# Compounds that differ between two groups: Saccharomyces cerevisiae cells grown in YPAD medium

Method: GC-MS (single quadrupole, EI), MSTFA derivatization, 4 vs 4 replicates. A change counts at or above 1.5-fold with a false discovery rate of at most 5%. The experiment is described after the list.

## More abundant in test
  Inosine: 13x, 4/4 agree
  Pyroglutamic acid: 8.1x, 4/4 agree
  cis-Aconitic acid: 7.9x, 4/4 agree
  Isocitric acid: 6.1x, 4/4 agree
  Ornithine: 5.9x, 4/4 agree
  Citric acid: 5.7x, 4/4 agree
  Adipic acid: 4.7x, 4/4 agree
  Asparagine: 4.7x, 4/4 agree
  Alanine: 3.7x, 4/4 agree
  Tyrosine: 3.3x, 4/4 agree
  Hypoxanthine: 3.3x, 4/4 agree
  Isoleucine: 3.1x, 4/4 agree
  Putrescine: 3.1x, 4/4 agree
  Leucine: 2.8x, 4/4 agree
  Mannose: 2.7x, 4/4 agree
  Adenine: 2.5x, 4/4 agree
  Valine: 2.3x, 4/4 agree
  Phenylalanine: 2.1x, 4/4 agree
  Methionine: 2x, 4/4 agree
  Aspartic acid: 1.9x, 4/4 agree
  Pyruvic acid: 1.9x, 4/4 agree
  1,6-Anhydroglucose: 1.8x, 4/4 agree
  Galactose: 1.5x, 4/4 agree

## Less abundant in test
  2-Hydroxyglutaric acid: 3.8x, 4/4 agree
  Glutathione: 3.4x, 4/4 agree
  Malic acid: 3.1x, 4/4 agree
  Fumaric acid: 2.9x, 4/4 agree
  Succinic acid: 2.9x, 4/4 agree
  Urea: 2.7x, 4/4 agree
  Sedoheptulose 7-phosphate: 2.1x, 4/4 agree
  Lauric acid: 2.1x, 4/4 agree
  AMP: 2x, 4/4 agree
  2-Glycerophosphoric acid: 1.9x, 4/4 agree
  Serine: 1.9x, 4/4 agree
  Orotic acid: 1.8x, 4/4 agree
  Inositol phosphate: 1.7x, 4/4 agree
  Threitol: 1.7x, 4/4 agree
  Glycerol 3-phosphate: 1.7x, 4/4 agree
  Nicotinamide: 1.6x, 4/4 agree

The two groups: rapamycin vs DMSO, gem1 knockout. Yeast lacking Gem1 were grown in YPAD and treated with rapamycin or DMSO. Gem1 is a mitochondrial Miro-family GTPase required for mitochondrial-derived compartments to form. Rapamycin inhibits TORC1 and mimics nutrient limitation. Whole-cell metabolites were measured by GC-MS.

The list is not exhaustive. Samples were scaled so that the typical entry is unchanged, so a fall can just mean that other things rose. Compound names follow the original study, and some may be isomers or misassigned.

Citrate, isocitrate and cis-aconitate increase, while succinate, fumarate and malate decrease. Inosine, pyroglutamate, ornithine and several branched-chain and aromatic amino acids rise, and glutathione falls.